Title: Yeast lysate proteins that stay soluble after vacuum drying and rehydration [1-285 of 1714]

A clarified lysate of log-phase Saccharomyces cerevisiae (BY4742) was vacuum-dried to constant weight and then rehydrated in water. Material that had re-dissolved was recovered by centrifugation and compared with the undried lysate, with both loaded at equal total protein. Proteins with a higher share in the rehydrated soluble fraction tolerated water loss better; those with a lower share aggregated or stayed insoluble.

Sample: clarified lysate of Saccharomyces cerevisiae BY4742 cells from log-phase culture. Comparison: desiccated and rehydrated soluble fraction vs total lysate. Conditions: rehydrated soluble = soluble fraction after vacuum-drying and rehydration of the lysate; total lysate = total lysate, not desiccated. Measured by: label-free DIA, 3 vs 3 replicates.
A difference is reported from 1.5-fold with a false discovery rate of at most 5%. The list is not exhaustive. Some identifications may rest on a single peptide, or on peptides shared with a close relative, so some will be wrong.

Of 4357 proteins tested, 794 were higher and 920 lower in “rehydrated soluble” than in “total lysate”.

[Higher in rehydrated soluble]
{"gene": "MRX6", "protein": "MIOREX complex component 6", "factor": "9.1x"}
{"gene": "EEB1", "protein": "Medium-chain fatty acid ethyl ester synthase/esterase 1", "factor": "9x"}
{"gene": "YLR358C", "protein": "Uncharacterized protein YLR358C", "factor": "8.1x"}
{"gene": "YJR124C", "protein": "Uncharacterized membrane protein YJR124C", "factor": "5.6x"}
{"gene": "ACM1", "protein": "APC/C-CDH1 modulator 1", "factor": "5.2x"}
{"gene": "TGL2", "protein": "Triacylglycerol lipase 2", "factor": "5.1x"}
{"gene": "SAL1", "protein": "Truncated non-functional calcium-binding mitochondrial carrier SAL1-1", "factor": "4.3x"}
{"gene": "RRM3", "protein": "ATP-dependent DNA helicase RRM3", "factor": "4.3x"}
{"gene": "STB6", "protein": "Protein STB6", "factor": "4.2x"}
{"gene": "PMT7", "protein": "Probable dolichyl-phosphate-mannose--protein mannosyltransferase 7", "factor": "4.2x"}
{"gene": "ACB1", "protein": "Acyl-CoA-binding protein", "factor": "3.8x"}
{"gene": "SOD1", "protein": "Superoxide dismutase [Cu-Zn]", "factor": "3.8x"}
{"gene": "MDM10", "protein": "Mitochondrial distribution and morphology protein 10", "factor": "3.7x"}
{"gene": "YMR226C", "protein": "NADP-dependent 3-hydroxy acid dehydrogenase", "factor": "3.5x"}
{"gene": "YJR015W", "protein": "Uncharacterized endoplasmic reticulum membrane protein YJR015W", "factor": "3.4x"}
{"gene": "COX17", "protein": "Cytochrome c oxidase copper chaperone", "factor": "3.4x"}
{"gene": "HNT1", "protein": "Adenosine 5'-monophosphoramidase HNT1", "factor": "3.3x"}
{"gene": "RBK1", "protein": "Ribokinase", "factor": "3.3x"}
{"gene": "GSH2", "protein": "Glutathione synthetase GSH2", "factor": "3.2x"}
{"gene": "YSA1", "protein": "ADP-ribose pyrophosphatase", "factor": "3.2x"}
{"gene": "HMF1", "protein": "Protein HMF1", "factor": "3.2x"}
{"gene": "NPC2", "protein": "Phosphatidylglycerol/phosphatidylinositol transfer protein", "factor": "3.2x"}
{"gene": "FDH1", "protein": "Formate dehydrogenase 1", "factor": "3.2x"}
{"gene": "RIB3", "protein": "3,4-dihydroxy-2-butanone 4-phosphate synthase", "factor": "3.2x"}
{"gene": "INO1", "protein": "Inositol-3-phosphate synthase", "factor": "3.2x"}
{"gene": "DUT1", "protein": "Deoxyuridine 5'-triphosphate nucleotidohydrolase", "factor": "3.1x"}
{"gene": "RTC3", "protein": "Restriction of telomere capping protein 3", "factor": "3.1x"}
{"gene": "TPM2", "protein": "Tropomyosin-2", "factor": "3.1x"}
{"gene": "PML1", "protein": "Pre-mRNA leakage protein 1", "factor": "3.1x"}
{"gene": "TPM1", "protein": "Tropomyosin-1", "factor": "3x"}
{"gene": "CPR5", "protein": "Peptidyl-prolyl cis-trans isomerase D", "factor": "3x"}
{"gene": "YGL159W", "protein": "Uncharacterized protein YGL159W", "factor": "2.9x"}
{"gene": "GLO2", "protein": "Hydroxyacylglutathione hydrolase, cytoplasmic isozyme", "factor": "2.9x"}
{"gene": "RKI1", "protein": "Ribose-5-phosphate isomerase", "factor": "2.9x"}
{"gene": "TCD1", "protein": "tRNA threonylcarbamoyladenosine dehydratase 1", "factor": "2.9x"}
{"gene": "THR1", "protein": "Homoserine kinase", "factor": "2.9x"}
{"gene": "APT1", "protein": "Adenine phosphoribosyltransferase 1", "factor": "2.8x"}
{"gene": "HSP12", "protein": "12 kDa heat shock protein", "factor": "2.8x"}
{"gene": "RPE1", "protein": "Ribulose-phosphate 3-epimerase", "factor": "2.8x"}
{"gene": "GRX1", "protein": "Glutaredoxin-1", "factor": "2.8x"}
{"gene": "HIS2", "protein": "Histidinol-phosphatase", "factor": "2.8x"}
{"gene": "ARO3", "protein": "Phospho-2-dehydro-3-deoxyheptonate aldolase, phenylalanine-inhibited", "factor": "2.8x"}
{"gene": "MMF1", "protein": "Protein MMF1, mitochondrial", "factor": "2.8x"}
{"gene": "HIS1", "protein": "ATP phosphoribosyltransferase", "factor": "2.7x"}
{"gene": "SPT23", "protein": "Protein SPT23", "factor": "2.7x"}
{"gene": "CWP1", "protein": "Cell wall protein CWP1", "factor": "2.7x"}
{"gene": "YCR102C", "protein": "Uncharacterized protein YCR102C", "factor": "2.7x"}
{"gene": "YHR138C", "protein": "Uncharacterized protein YHR138C", "factor": "2.7x"}
{"gene": "ARO7", "protein": "Chorismate mutase", "factor": "2.7x"}
{"gene": "ARO4", "protein": "Phospho-2-dehydro-3-deoxyheptonate aldolase, tyrosine-inhibited", "factor": "2.6x"}
{"gene": "XPT1", "protein": "Xanthine phosphoribosyltransferase 1", "factor": "2.6x"}
{"gene": "BNA5", "protein": "Kynureninase", "factor": "2.6x"}
{"gene": "SYG1", "protein": "Protein SYG1", "factor": "2.6x"}
{"gene": "NKP2", "protein": "Inner kinetochore subunit NKP2", "factor": "2.6x"}
{"gene": "ADO1", "protein": "Adenosine kinase", "factor": "2.6x"}
{"gene": "RBL2", "protein": "Tubulin-specific chaperone A", "factor": "2.6x"}
{"gene": "HPT1", "protein": "Hypoxanthine-guanine phosphoribosyltransferase", "factor": "2.6x"}
{"gene": "PNP1", "protein": "Purine nucleoside phosphorylase", "factor": "2.6x"}
{"gene": "BMH2", "protein": "Protein BMH2", "factor": "2.6x"}
{"gene": "YGP1", "protein": "Protein YGP1", "factor": "2.6x"}
{"gene": "HOM6", "protein": "Homoserine dehydrogenase", "factor": "2.5x"}
{"gene": "YBL036C", "protein": "Pyridoxal phosphate homeostasis protein", "factor": "2.5x"}
{"gene": "BNA7", "protein": "Kynurenine formamidase", "factor": "2.5x"}
{"gene": "DYN2", "protein": "Dynein light chain 1, cytoplasmic", "factor": "2.5x"}
{"gene": "YOR131C", "protein": "Uncharacterized hydrolase YOR131C", "factor": "2.5x"}
{"gene": "URA5", "protein": "Orotate phosphoribosyltransferase 1", "factor": "2.5x"}
{"gene": "YIP3", "protein": "Prenylated Rab acceptor 1", "factor": "2.5x"}
{"gene": "HEM3", "protein": "Porphobilinogen deaminase", "factor": "2.5x"}
{"gene": "SNZ3/SNZ2", "protein": "Probable pyridoxal 5'-phosphate synthase subunit SNZ3", "factor": "2.5x"}
{"gene": "HOM2", "protein": "Aspartate-semialdehyde dehydrogenase", "factor": "2.5x"}
{"gene": "TDH1", "protein": "Glyceraldehyde-3-phosphate dehydrogenase 1", "factor": "2.5x"}
{"gene": "LYS12", "protein": "Homoisocitrate dehydrogenase, mitochondrial", "factor": "2.5x"}
{"gene": "YML079W", "protein": "Uncharacterized protein YML079W", "factor": "2.5x"}
{"gene": "IRC24", "protein": "Benzil reductase ((S)-benzoin forming) IRC24", "factor": "2.5x"}
{"gene": "RIM11", "protein": "Serine/threonine-protein kinase RIM11/MSD1", "factor": "2.5x"}
{"gene": "FMS1", "protein": "Polyamine oxidase FMS1", "factor": "2.5x"}
{"gene": "YMR090W", "protein": "UPF0659 protein YMR090W", "factor": "2.4x"}
{"gene": "ARA1", "protein": "D-arabinose dehydrogenase [NAD(P)+] heavy chain", "factor": "2.4x"}
{"gene": "GCV1", "protein": "Aminomethyltransferase, mitochondrial", "factor": "2.4x"}
{"gene": "CAT8", "protein": "Regulatory protein CAT8", "factor": "2.4x"}
{"gene": "ZEO1", "protein": "Protein ZEO1", "factor": "2.4x"}
{"gene": "YFR006W", "protein": "Uncharacterized peptidase YFR006W", "factor": "2.4x"}
{"gene": "PAI3", "protein": "Protease A inhibitor 3", "factor": "2.4x"}
{"gene": "PIN3", "protein": "[PSI+] inducibility protein 3", "factor": "2.4x"}
{"gene": "YKL069W", "protein": "Free methionine-R-sulfoxide reductase", "factor": "2.4x"}
{"gene": "SMT3", "protein": "Ubiquitin-like protein SMT3", "factor": "2.4x"}
{"gene": "MDH1", "protein": "Malate dehydrogenase, mitochondrial", "factor": "2.4x"}
{"gene": "SER33", "protein": "D-3-phosphoglycerate dehydrogenase 2", "factor": "2.4x"}
{"gene": "SNN1", "protein": "Biogenesis of lysosome-related organelles complex 1 subunit SNN1", "factor": "2.4x"}
{"gene": "ARO2", "protein": "Chorismate synthase ARO2", "factor": "2.4x"}
{"gene": "NQM1", "protein": "Transaldolase NQM1", "factor": "2.4x"}
{"gene": "HBN1", "protein": "Putative nitroreductase HBN1", "factor": "2.4x"}
{"gene": "GDH3", "protein": "NADP-specific glutamate dehydrogenase 2", "factor": "2.4x"}
{"gene": "ELA1", "protein": "Elongin-A", "factor": "2.4x"}
{"gene": "FRD1", "protein": "Fumarate reductase 1", "factor": "2.4x"}
{"gene": "GDH1", "protein": "NADP-specific glutamate dehydrogenase 1", "factor": "2.4x"}
{"gene": "DAL3", "protein": "Ureidoglycolate lyase", "factor": "2.3x"}
{"gene": "PDX3", "protein": "Pyridoxamine 5'-phosphate oxidase", "factor": "2.3x"}
{"gene": "YOR283W", "protein": "Broad-specificity phosphatase YOR283W", "factor": "2.3x"}
{"gene": "YJL055W", "protein": "LOG family protein YJL055W", "factor": "2.3x"}
{"gene": "TAL1", "protein": "Transaldolase", "factor": "2.3x"}
{"gene": "YME2", "protein": "Mitochondrial escape protein 2", "factor": "2.3x"}
{"gene": "DSF1/MAN2", "protein": "Mannitol dehydrogenase DSF1", "factor": "2.3x"}
{"gene": "ARG7", "protein": "Arginine biosynthesis bifunctional protein ArgJ, mitochondrial", "factor": "2.3x"}

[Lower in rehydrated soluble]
{"symbol": "STT3", "name": "Dolichyl-diphosphooligosaccharide--protein glycosyltransferase subunit STT3", "factor": "24x"}
{"symbol": "SRP40", "name": "Suppressor protein SRP40", "factor": "21x"}
{"symbol": "OST1", "name": "Dolichyl-diphosphooligosaccharide--protein glycosyltransferase subunit 1", "factor": "20x"}
{"symbol": "PMA1", "name": "Plasma membrane ATPase 1", "factor": "16x"}
{"symbol": "LIP1", "name": "Ceramide synthase subunit LIP1", "factor": "14x"}
{"symbol": "POR1", "name": "Non-selective voltage-gated ion channel 1", "factor": "13x"}
{"symbol": "CPT1", "name": "Cholinephosphotransferase 1", "factor": "13x"}
{"symbol": "PHO91", "name": "Low-affinity phosphate transporter PHO91", "factor": "12x"}
{"symbol": "VTC1", "name": "Vacuolar transporter chaperone complex subunit 1", "factor": "12x"}
{"symbol": "SEC61", "name": "Protein transport protein SEC61", "factor": "12x"}
{"symbol": "ERG2", "name": "C-8 sterol isomerase ERG2", "factor": "12x"}
{"symbol": "YBR126W-A", "name": "Uncharacterized protein YBR126W-A", "factor": "12x"}
{"symbol": "PUN1", "name": "Protein PUN1", "factor": "11x"}
{"symbol": "IRC22", "name": "Increased recombination centers protein 22", "factor": "11x"}
{"symbol": "SEC66", "name": "Translocation protein SEC66", "factor": "11x"}
{"symbol": "SBH2", "name": "Protein transport protein SBH2", "factor": "11x"}
{"symbol": "PAM17", "name": "Presequence translocated-associated motor subunit PAM17, mitochondrial", "factor": "10x"}
{"symbol": "VPH1", "name": "V-type proton ATPase subunit a, vacuolar isoform", "factor": "10x"}
{"symbol": "SSS1", "name": "Protein transport protein SSS1", "factor": "10x"}
{"symbol": "SSH1", "name": "Sec sixty-one protein homolog", "factor": "10x"}
{"symbol": "SPF1", "name": "Endoplasmic reticulum transmembrane helix translocase", "factor": "9.8x"}
{"symbol": "SAM50", "name": "Sorting assembly machinery 50 kDa subunit", "factor": "9.8x"}
{"symbol": "PET9", "name": "ADP,ATP carrier protein 2", "factor": "9.7x"}
{"symbol": "ZRC1", "name": "Vacuolar zinc transporter ZRC1", "factor": "9.7x"}
{"symbol": "ALG9", "name": "Alpha-1,2-mannosyltransferase ALG9", "factor": "9.5x"}
{"symbol": "MIR1", "name": "Mitochondrial phosphate carrier protein", "factor": "9.5x"}
{"symbol": "WBP1", "name": "Dolichyl-diphosphooligosaccharide--protein glycosyltransferase subunit WBP1", "factor": "9.4x"}
{"symbol": "YBT1", "name": "ATP-dependent bile acid permease", "factor": "9.3x"}
{"symbol": "YNR021W", "name": "UPF0674 endoplasmic reticulum membrane protein YNR021W", "factor": "9.3x"}
{"symbol": "OAC1", "name": "Mitochondrial oxaloacetate transport protein", "factor": "8.9x"}
{"symbol": "EMC2", "name": "ER membrane protein complex subunit 2", "factor": "8.8x"}
{"symbol": "SEC63", "name": "Protein translocation protein SEC63", "factor": "8.6x"}
{"symbol": "NSR1", "name": "Nuclear localization sequence-binding protein", "factor": "8.4x"}
{"symbol": "STE24", "name": "CAAX prenyl protease 1", "factor": "8.3x"}
{"symbol": "ERG11", "name": "Lanosterol 14-alpha demethylase CYP51", "factor": "8x"}
{"symbol": "SEC11", "name": "Signal peptidase complex catalytic subunit SEC11", "factor": "8x"}
{"symbol": "LDO45", "name": "Lipid droplet organization protein LDO45", "factor": "7.9x"}
{"symbol": "TOM40", "name": "Mitochondrial import receptor subunit TOM40", "factor": "7.9x"}
{"symbol": "ORM1", "name": "Protein ORM1", "factor": "7.8x"}
{"symbol": "PHB2", "name": "Prohibitin-2", "factor": "7.7x"}
{"symbol": "SEC72", "name": "Translocation protein SEC72", "factor": "7.6x"}
{"symbol": "YDR090C", "name": "Uncharacterized membrane protein YDR090C", "factor": "7.5x"}
{"symbol": "FSF1", "name": "Sideroflexin FSF1", "factor": "7.4x"}
{"symbol": "GET1", "name": "Golgi to ER traffic protein 1", "factor": "7.3x"}
{"symbol": "ODC2", "name": "Mitochondrial 2-oxodicarboxylate carrier 2", "factor": "7.3x"}
{"symbol": "EMC4", "name": "ER membrane protein complex subunit 4", "factor": "7.3x"}
{"symbol": "LCB1", "name": "Serine palmitoyltransferase 1", "factor": "7.1x"}
{"symbol": "YBL029C-A", "name": "UPF0768 protein YBL029C-A", "factor": "7.1x"}
{"symbol": "VTC4", "name": "Vacuolar transporter chaperone complex subunit 4", "factor": "7x"}
{"symbol": "YIP1", "name": "Protein transport protein YIP1", "factor": "7x"}
{"symbol": "TIM23", "name": "Mitochondrial import inner membrane translocase subunit TIM23", "factor": "6.9x"}
{"symbol": "ERG4", "name": "Delta(24(24(1)))-sterol reductase ERG4", "factor": "6.9x"}
{"symbol": "BPT1", "name": "Bile pigment transporter 1", "factor": "6.8x"}
{"symbol": "PHO88", "name": "SRP-independent targeting protein 3", "factor": "6.7x"}
{"symbol": "AVT1", "name": "Vacuolar amino acid transporter 1", "factor": "6.7x"}
{"symbol": "CHO1", "name": "CDP-diacylglycerol--serine O-phosphatidyltransferase", "factor": "6.6x"}
{"symbol": "IFA38", "name": "Very-long-chain 3-oxoacyl-CoA reductase", "factor": "6.6x"}
{"symbol": "ORM2", "name": "Protein ORM2", "factor": "6.4x"}
{"symbol": "EMC5", "name": "ER membrane protein complex subunit 5", "factor": "6.4x"}
{"symbol": "ERG25", "name": "C-4 methylsterol oxidase ERG25", "factor": "6.3x"}
{"symbol": "PHO86", "name": "Inorganic phosphate transporter PHO86", "factor": "6.3x"}
{"symbol": "GSF2", "name": "Glucose-signaling factor 2", "factor": "6.3x"}
{"symbol": "ATP17", "name": "ATP synthase subunit f, mitochondrial", "factor": "6.3x"}
{"symbol": "YDR476C", "name": "Uncharacterized protein YDR476C", "factor": "6.1x"}
{"symbol": "TED1", "name": "Protein TED1", "factor": "6.1x"}
{"symbol": "DGK1", "name": "CTP-dependent diacylglycerol kinase 1", "factor": "6.1x"}
{"symbol": "PGA3", "name": "Plasma membrane-associated coenzyme Q6 reductase PGA3", "factor": "6x"}
{"symbol": "OLE1", "name": "Acyl-CoA desaturase 1", "factor": "5.9x"}
{"symbol": "HXT2", "name": "High-affinity glucose transporter HXT2", "factor": "5.8x"}
{"symbol": "SED4", "name": "Putative guanine nucleotide-exchange factor SED4", "factor": "5.8x"}
{"symbol": "PAM18", "name": "Mitochondrial import inner membrane translocase subunit TIM14", "factor": "5.8x"}
{"symbol": "TY1A-PR3", "name": "Transposon Ty1-PR3 Gag polyprotein", "factor": "5.6x"}
{"symbol": "NCE102", "name": "Non-classical export protein 2", "factor": "5.6x"}
{"symbol": "ELO3", "name": "Fatty acid elongase 3", "factor": "5.6x"}
{"symbol": "SLP1", "name": "Uncharacterized protein SLP1", "factor": "5.6x"}
{"symbol": "PHB1", "name": "Prohibitin-1", "factor": "5.6x"}
{"symbol": "HMG1", "name": "3-hydroxy-3-methylglutaryl-coenzyme A reductase 1", "factor": "5.5x"}
{"symbol": "SNF11", "name": "Transcription regulatory protein SNF11", "factor": "5.5x"}
{"symbol": "YNL320W", "name": "Uncharacterized membrane protein YNL320W", "factor": "5.5x"}
{"symbol": "ELO2", "name": "Fatty acid elongase 2", "factor": "5.4x"}
{"symbol": "ERG26", "name": "Sterol-4-alpha-carboxylate 3-dehydrogenase ERG26, decarboxylating", "factor": "5.3x"}
{"symbol": "GPI16", "name": "GPI transamidase component GPI16", "factor": "5.3x"}
{"symbol": "LCB2", "name": "Serine palmitoyltransferase 2", "factor": "5.3x"}
{"symbol": "PMT4", "name": "Dolichyl-phosphate-mannose--protein mannosyltransferase 4", "factor": "5.2x"}
{"symbol": "CSC1", "name": "Calcium permeable stress-gated cation channel 1", "factor": "5.2x"}
{"symbol": "TSC3", "name": "Serine palmitoyltransferase-regulating protein TSC3", "factor": "5.1x"}
{"symbol": "PMT2", "name": "Dolichyl-phosphate-mannose--protein mannosyltransferase 2", "factor": "5.1x"}
{"symbol": "SNA2", "name": "Protein SNA2", "factor": "5.1x"}
{"symbol": "RCF2", "name": "Respiratory supercomplex factor 2, mitochondrial", "factor": "5.1x"}
{"symbol": "PIS1", "name": "CDP-diacylglycerol--inositol 3-phosphatidyltransferase", "factor": "5x"}
{"symbol": "CYT1", "name": "Cytochrome c1, heme protein, mitochondrial", "factor": "4.9x"}
{"symbol": "SAC1", "name": "Phosphatidylinositol-3-phosphatase SAC1", "factor": "4.8x"}
{"symbol": "ENA1", "name": "Sodium/potassium exporting P-type ATPase 1", "factor": "4.8x"}
{"symbol": "AVT7", "name": "Vacuolar amino acid transporter 7", "factor": "4.8x"}
{"symbol": "PEX11", "name": "Peroxisomal membrane protein PMP27", "factor": "4.8x"}
{"symbol": "CYB5", "name": "Cytochrome b5", "factor": "4.8x"}
{"symbol": "PSD1", "name": "Phosphatidylserine decarboxylase proenzyme 1, mitochondrial", "factor": "4.7x"}
{"symbol": "MID2", "name": "Cell wall integrity sensor MID2", "factor": "4.7x"}
{"symbol": "PTH2", "name": "Peptidyl-tRNA hydrolase 2", "factor": "4.7x"}
{"symbol": "DPP1", "name": "Diacylglycerol pyrophosphate phosphatase 1", "factor": "4.7x"}
{"symbol": "YBR096W", "name": "Probable thioesterase YBR096W", "factor": "4.7x"}
{"symbol": "TOM22", "name": "Mitochondrial import receptor subunit TOM22", "factor": "4.6x"}
{"symbol": "TOM20", "name": "Mitochondrial import receptor subunit TOM20", "factor": "4.6x"}
{"symbol": "ALG1", "name": "Chitobiosyldiphosphodolichol beta-mannosyltransferase", "factor": "4.6x"}
{"symbol": "TIM54", "name": "Mitochondrial import inner membrane translocase subunit TIM54", "factor": "4.6x"}

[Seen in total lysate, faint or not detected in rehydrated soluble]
{"gene": "RPS25A", "protein name": "Small ribosomal subunit protein eS25A", "replicates detected": "3/3"}
{"gene": "RPL11B", "protein name": "Large ribosomal subunit protein uL5B", "replicates detected": "3/3"}
{"gene": "GAB1", "protein name": "GPI transamidase component GAB1", "replicates detected": "3/3"}
{"gene": "AAC1", "protein name": "ADP,ATP carrier protein 1", "replicates detected": "3/3"}
{"gene": "OST5", "protein name": "Dolichyl-diphosphooligosaccharide--protein glycosyltransferase subunit OST5", "replicates detected": "3/3"}
{"gene": "TIM12", "protein name": "Mitochondrial import inner membrane translocase subunit TIM12", "replicates detected": "3/3"}
{"gene": "ALG8", "protein name": "Dolichyl pyrophosphate Glc1Man9GlcNAc2 alpha-1,3-glucosyltransferase", "replicates detected": "3/3"}
{"gene": "GUP1", "protein name": "Membrane-bound O-acyltransferase GUP1", "replicates detected": "3/3"}
{"gene": "AVT6", "protein name": "Vacuolar amino acid transporter 6", "replicates detected": "3/3"}
{"gene": "ATG22", "protein name": "Autophagy-related protein 22", "replicates detected": "3/3"}
{"gene": "EMC3", "protein name": "ER membrane protein complex subunit 3", "replicates detected": "3/3"}
{"gene": "VCX1", "protein name": "Vacuolar calcium ion transporter", "replicates detected": "3/3"}
{"gene": "LSB6", "protein name": "Phosphatidylinositol 4-kinase LSB6", "replicates detected": "3/3"}
{"gene": "GAA1", "protein name": "GPI transamidase component GAA1", "replicates detected": "3/3"}
{"gene": "HRD1", "protein name": "ERAD-associated E3 ubiquitin-protein ligase HRD1", "replicates detected": "3/3"}
{"gene": "QCR10", "protein name": "Cytochrome b-c1 complex subunit 10, mitochondrial", "replicates detected": "3/3"}
{"gene": "FMP25", "protein name": "Protein FMP25, mitochondrial", "replicates detected": "3/3"}
{"gene": "TOM6", "protein name": "Mitochondrial import receptor subunit TOM6", "replicates detected": "3/3"}
{"gene": "COA3", "protein name": "Cytochrome c oxidase assembly factor 3, mitochondrial", "replicates detected": "3/3"}
{"gene": "MIC27", "protein name": "MICOS complex subunit MIC27", "replicates detected": "3/3"}
{"gene": "ASI2", "protein name": "Protein ASI2", "replicates detected": "3/3"}
{"gene": "SNG1", "protein name": "Nitrosoguanidine resistance protein SNG1", "replicates detected": "3/3"}
{"gene": "SCO1", "protein name": "Protein SCO1, mitochondrial", "replicates detected": "3/3"}
{"gene": "OSW7", "protein name": "Outer spore wall protein 7", "replicates detected": "3/3"}
{"gene": "PFA4", "protein name": "Palmitoyltransferase PFA4", "replicates detected": "3/3"}
{"gene": "ATG33", "protein name": "Autophagy-related protein 33", "replicates detected": "3/3"}
{"gene": "PEX29", "protein name": "Peroxisomal membrane protein PEX29", "replicates detected": "3/3"}
{"gene": "ERG29", "protein name": "Ergosterol biosynthesis protein 29", "replicates detected": "3/3"}
{"gene": "ALG14", "protein name": "UDP-N-acetylglucosamine transferase subunit ALG14", "replicates detected": "3/3"}
{"gene": "VPS70", "protein name": "Vacuolar protein sorting-associated protein 70", "replicates detected": "3/3"}
{"gene": "YBR255C-A", "protein name": "Uncharacterized protein YBR255C-A", "replicates detected": "3/3"}
{"gene": "COX15", "protein name": "Heme A synthase COX15", "replicates detected": "3/3"}
{"gene": "GPC1", "protein name": "Glycerophosphocholine acyltransferase 1", "replicates detected": "3/3"}
{"gene": "OM45", "protein name": "Mitochondrial outer membrane protein OM45", "replicates detected": "3/3"}
{"gene": "MST28", "protein name": "Multicopy suppressor of SEC21 protein 28", "replicates detected": "3/3"}
{"gene": "COX11", "protein name": "Cytochrome c oxidase assembly protein COX11, mitochondrial", "replicates detected": "3/3"}
{"gene": "MMT2", "protein name": "Mitochondrial metal transporter 2", "replicates detected": "3/3"}
{"gene": "OST6", "protein name": "Dolichyl-diphosphooligosaccharide--protein glycosyltransferase subunit OST6", "replicates detected": "3/3"}
{"gene": "MTC3", "protein name": "Maintenance of telomere capping protein 3, mitochondrial", "replicates detected": "3/3"}
{"gene": "SEN54", "protein name": "tRNA-splicing endonuclease subunit SEN54", "replicates detected": "3/3"}
{"gene": "AAC3", "protein name": "ADP,ATP carrier protein 3", "replicates detected": "3/3"}
{"gene": "IRC8", "protein name": "Uncharacterized protein IRC8", "replicates detected": "3/3"}
{"gene": "YPQ2", "protein name": "Vacuolar arginine/histidine antiporter YPQ2", "replicates detected": "3/3"}
{"gene": "EMC6", "protein name": "ER membrane protein complex subunit 6", "replicates detected": "3/3"}
{"gene": "TPN1", "protein name": "Vitamin B6 transporter TPN1", "replicates detected": "3/3"}
{"gene": "FAA2", "protein name": "Long-chain-fatty-acid--CoA ligase 2", "replicates detected": "3/3"}
{"gene": "YHL008C", "protein name": "Uncharacterized transporter YHL008C", "replicates detected": "3/3"}
{"gene": "ITR2", "protein name": "Myo-inositol transporter 2", "replicates detected": "3/3"}
{"gene": "YMR181C", "protein name": "Uncharacterized protein YMR181C", "replicates detected": "3/3"}
{"gene": "MMP1", "protein name": "S-methylmethionine permease 1", "replicates detected": "3/3"}
{"gene": "OPI3", "protein name": "Phosphatidyl-N-methylethanolamine N-methyltransferase", "replicates detected": "3/3"}
{"gene": "CAD1", "protein name": "AP-1-like transcription factor YAP2", "replicates detected": "3/3"}
{"gene": "YOR342C", "protein name": "Uncharacterized protein YOR342C", "replicates detected": "3/3"}
{"gene": "FMP10", "protein name": "Uncharacterized mitochondrial membrane protein FMP10", "replicates detected": "3/3"}
{"gene": "PHS1", "protein name": "Very-long-chain (3R)-3-hydroxyacyl-CoA dehydratase PHS1", "replicates detected": "3/3"}
{"gene": "PNS1", "protein name": "Protein PNS1", "replicates detected": "3/3"}
{"gene": "YBR241C", "protein name": "Probable metabolite transport protein YBR241C", "replicates detected": "3/3"}
{"gene": "YBL059W", "protein name": "Uncharacterized protein YBL059W", "replicates detected": "3/3"}
{"gene": "GPI1", "protein name": "Phosphatidylinositol N-acetylglucosaminyltransferase subunit GPI1", "replicates detected": "3/3"}
{"gene": "RDR1", "protein name": "Protein RDR1", "replicates detected": "3/3"}
{"gene": "MRM2", "protein name": "rRNA methyltransferase 2, mitochondrial", "replicates detected": "3/3"}
{"gene": "ARG81", "protein name": "Arginine metabolism regulation protein II", "replicates detected": "3/3"}
{"gene": "BFA1", "protein name": "Mitotic check point protein BFA1", "replicates detected": "3/3"}
{"gene": "TOM7", "protein name": "Mitochondrial import receptor subunit TOM7", "replicates detected": "3/3"}
{"gene": "MCH1", "protein name": "Probable transporter MCH1", "replicates detected": "3/3"}
{"gene": "RAD55", "protein name": "DNA repair protein RAD55", "replicates detected": "3/3"}
{"gene": "YKR045C", "protein name": "Uncharacterized protein YKR045C", "replicates detected": "3/3"}
{"gene": "MNT2", "protein name": "Alpha-1,3-mannosyltransferase MNT2", "replicates detected": "3/3"}
{"gene": "ASF2", "protein name": "Anti-silencing protein 2", "replicates detected": "3/3"}
{"gene": "MCP2", "protein name": "ABC1 family protein MCP2", "replicates detected": "3/3"}
{"gene": "VAC17", "protein name": "vacuole-related protein 17", "replicates detected": "3/3"}
{"gene": "DGA1", "protein name": "Diacylglycerol O-acyltransferase 1", "replicates detected": "3/3"}
{"gene": "IPL1", "protein name": "Aurora kinase", "replicates detected": "3/3"}
{"gene": "MPC1", "protein name": "Mitochondrial pyruvate carrier 1", "replicates detected": "3/3"}
{"gene": "SPO73", "protein name": "Sporulation-specific protein 73", "replicates detected": "3/3"}
{"gene": "QCR8", "protein name": "Cytochrome b-c1 complex subunit 8, mitochondrial", "replicates detected": "3/3"}

Integral membrane proteins dominate the most depleted rows of the rehydrated soluble fraction: the oligosaccharyltransferase (STT3, OST1, WBP1), the SEC61 translocon, the plasma membrane ATPase PMA1 and the mitochondrial porin POR1. Small soluble enzymes and cofactor-binding proteins such as SOD1, ACB1, HNT1 and DUT1 gain in relative share. Because equal protein amounts were compared, an increase reflects enrichment relative to the rest of the resoluble proteome, not a gain in absolute amount. The methods describe a single culture and lysate, so the three replicates are likely repeats from one lysate rather than independent cultures.